Caenorhabditis elegans grl-5 (GRound-Like (Grd related))

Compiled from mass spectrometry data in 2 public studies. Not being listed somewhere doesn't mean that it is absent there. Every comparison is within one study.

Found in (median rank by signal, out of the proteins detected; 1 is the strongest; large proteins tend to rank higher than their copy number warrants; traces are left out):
• young adult: no. 3100 of 5200 (2 studies, 2800 to 3400)

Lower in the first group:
• cisplatin (300 ug/ml, 6 h) vs untreated, in 1-day-old adult Caenorhabditis elegans wild-type worms: 3.8× (n=4)
• cisplatin (300 ug/ml, 6 h) vs untreated, in sek-1 mutants, in 1-day-old adult Caenorhabditis elegans sek-1 mutant worms: 9.4× (n=4)